== Mus musculus Usp32 (Ubiquitin carboxyl-terminal hydrolase 32) [F8VPZ3] ==

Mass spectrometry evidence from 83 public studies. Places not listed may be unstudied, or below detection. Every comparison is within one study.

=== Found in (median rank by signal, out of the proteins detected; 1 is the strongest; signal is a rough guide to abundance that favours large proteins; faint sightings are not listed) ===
• primary neurons  #890 of 9200 (1 study)
• thalamus  #2300 of 8800 (1 study)
• reticulocytes  #1400 of 2500 (1 study)
• striatum  #2700 of 7200 (4 studies, 1800 to 4900)
• nucleus accumbens  #2500 of 5400 (1 study)
• midbrain  #2500 of 5100 (1 study)
• mini-oocytes  #2700 of 6000 (1 study)
• kidney  #3700 of 11000 (1 study)
• brain  #3000 of 6700 (15 studies, middle half 2200 to 4100)
• embryonic cerebral cortex  #2700 of 5300 (1 study)
• cortical neurons  #3300 of 7700 (2 studies, 2700 to 3900)
• hypothalamus  #3200 of 7100 (3 studies, 2700 to 3600)
• cultured hippocampal neurons  #2600 of 4400 (1 study)
• blood myeloid cells  #3000 of 6000 (1 study)
• lung adenocarcinoma cells  #2900 of 5500 (1 study)
• hippocampus  #3200 of 6600 (14 studies, middle half 3000 to 4000)
• testis  #3500 of 7800 (4 studies, 1100 to 4300)
• cerebral cortex  #3500 of 7100 (4 studies, 2400 to 4600)
• hippocampal neurons  #3600 of 7300 (2 studies, 2900 to 4300)
• prefrontal cortex  #3400 of 6200 (3 studies, 2600 to 3500)
• full-grown oocytes  #2900 of 4200 (1 study)
• MH22a cells  #3500 of 6300 (1 study)
• embryonic fibroblasts  #4100 of 8400 (2 studies, 3400 to 4700)
• cortex  #3700 of 6700 (1 study)
• cerebellum  #4000 of 6700 (2 studies, 3500 to 4600)
• stomach  #4200 of 7100 (1 study)
• podocytes  #4300 of 7400 (1 study)
• liver  #4900 of 8900 (3 studies, 3900 to 6100)
• kidney glomerulus  #4900 of 8800 (1 study)
• glomeruli  #5100 of 9700 (1 study)
• NIH-3T3 cells  #4500 of 6800 (2 studies, 4400 to 4600)
• forebrain  #4800 of 7600 (1 study)
• embryonic stem cells  #4800 of 7200 (1 study)
• ML-1 cells  #4900 of 7000 (1 study)

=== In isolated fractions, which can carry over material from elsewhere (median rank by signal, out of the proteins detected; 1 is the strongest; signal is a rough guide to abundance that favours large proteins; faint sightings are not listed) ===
• cerebral cortex, synaptoneurosomes  #2100 of 8600 (1 study)

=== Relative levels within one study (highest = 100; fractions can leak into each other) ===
• brain 100, kidney 53, liver 47

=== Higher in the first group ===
• primary B cells from mouse lymph nodes; activated vs naive: quantified only in Activated control (n=3)
• splenic CD23+ B cells from mice, purified and stimulated in vitro; TLR9 ligand added vs none, in wild-type B cells stimulated with anti-IgM and anti-CD40: 1.3× (n=4)
• splenic CD23+ B cells from mice, purified and stimulated in vitro; TLR9 ligand added vs none, in Rock1 knockout B cells stimulated with anti-IgM and anti-CD40: 1.4× (n=4)
• B cells purified from lymph nodes of adult C57BL/6 mice; anti-CD40 + IL-4 (40 h) vs naive: 4.6× (n=3)
• B cells purified from lymph nodes of adult C57BL/6 mice; anti-IgM + anti-CD40 (40 h) vs naive: 2.9× (n=3)
• B cells purified from lymph nodes of adult C57BL/6 mice; anti-IgM + anti-CD40 + IL-4 (40 h) vs naive: 3.6× (n=3)
• B cells purified from lymph nodes of adult C57BL/6 mice; anti-IgM + IL-4 (40 h) vs naive: 3.7× (n=3)
• mouse embryonic fibroblasts and early iPSC colonies during reprogramming with Yamanaka factors; day 3 vs day 0 of reprogramming, CYLD-deficient: 1.7× (n=3)
• oocyte-like cells (mini-oocytes) induced in culture from mouse embryonic stem cells vs fully grown oocytes collected from ovaries of mice; 4F mini-oocytes (day 21) vs in vivo fully grown oocytes: 1.8× (n=3)
• oocytes isolated from mouse ovaries; postnatal day 5 vs day 2: 1.7× (n=6)
• sorted blood reticulocytes of mice; Maea conditional knockout vs wild type: 2.1× (n=3)
• sorted blood reticulocytes of mice; Ube2h conditional knockout vs wild type: 2.5× (n=3)
• sorted blood reticulocytes of mice; Ypel5 conditional knockout vs wild type: 2.3× (n=3)
• sorted blood reticulocytes of mice; Ube2h conditional knockout (Vav1-Cre) vs wild type: 2.9× (n=3)
• sorted blood reticulocytes of mice; Maea conditional knockout (Vav1-Cre) vs wild type: 3.6× (n=2)

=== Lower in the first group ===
• Lin-negative leukemia stem cells sorted from spleens of leukemic mice; Slc6a6 (TauT) knockout vs wild type: 1.8× (n=5)
• cultured primary mouse mast cells; IL-4 vs untreated: 1.7× (n=4)
• cultured primary mouse mast cells; IL-4 and IL-33 vs untreated: 1.6× (n=4)
• cultured primary mouse mast cells; IgE, IL-4 and IL-33 vs untreated: 1.8× (n=4)
• mouse MBEC4 brain microvascular endothelial cells; low arginine vs normal arginine medium, both with DMSO: 2× (n=3)
• oocytes isolated from mouse ovaries; postnatal day 15 vs day 10: 1.8× (n=6)
• spleen of C57BL/6J mice; 4 weeks vs 1 week of age: 1.8× (n=10)

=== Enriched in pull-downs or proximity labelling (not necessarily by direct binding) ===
• streptavidin pull-downs of APEX2-biotinylated proteins from the striatum of adult mice with Anxa1-Cre-targeted dopamine axons; Anxa1-Cre APEX2 pull-down vs Cre-negative control, Lrrk2 G2019S vehicle: quantified only in G2019S vehicle (n=3)

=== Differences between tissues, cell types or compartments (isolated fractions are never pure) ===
• Mus musculus; kidney vs brain: 1.9× lower (n=2)
• Mus musculus; liver vs brain: 2.1× lower (n=2)
• Mus musculus nuclear extract; lung vs liver, ZT10: 2.7× lower (n=3)

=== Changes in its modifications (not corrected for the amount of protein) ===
• S1361 phosphorylation (F8VPZ3): mouse 3T3-L1 adipocytes differentiated in culture; insulin (100 nM, 10 min) vs no insulin, in control cells: 3.9× higher (n=6)
• S1363 phosphorylation (F8VPZ3): mouse Ba/F3 pro-B cells expressing JAK2; JAK2 V617F vs wild-type JAK2, both untreated: quantified only in WT untreated (n=4)
• S1363 phosphorylation (F8VPZ3): mouse Ba/F3 pro-B cells expressing JAK2 V617F; Ybx1 shRNA knockdown vs non-targeting shRNA: 1.7× higher (n=4)
• S1372 phosphorylation (F8VPZ3): quiescent primary lung fibroblasts from mice, grown to confluence in culture; 32 °C vs 37 °C, both in 350 mOsm/l medium: 1.8× higher (n=2)
• S1386 phosphorylation (F8VPZ3): cultured hippocampal neurons from mouse embryos (DIV21); high KCl (56 mM, 5 min) vs low KCl (5.6 mM, 5 min): 2.2× lower (n=4)
• S1390 phosphorylation (F8VPZ3): cultured hippocampal neurons from mouse embryos (DIV21); high KCl (56 mM, 5 min) vs low KCl (5.6 mM, 5 min): 2.1× lower (n=4)
• S1416 phosphorylation (F8VPZ3): ULK1/ULK2 double knockout mouse embryonic fibroblasts; HBSS starvation (1 h) vs fed DMEM, in ULK1-re-expressing cells: 1.5× higher (n=5)
• S1416 phosphorylation (F8VPZ3): cultured hippocampal neurons from mouse embryos (DIV21); high KCl (56 mM, 5 min) vs low KCl (5.6 mM, 5 min): 1.9× lower (n=4)
• T1370 phosphorylation (F8VPZ3): mouse 3T3-L1 adipocytes differentiated in culture; insulin (100 nM, 10 min) vs no insulin, in antimycin A-treated cells: 4.7× higher (n=4)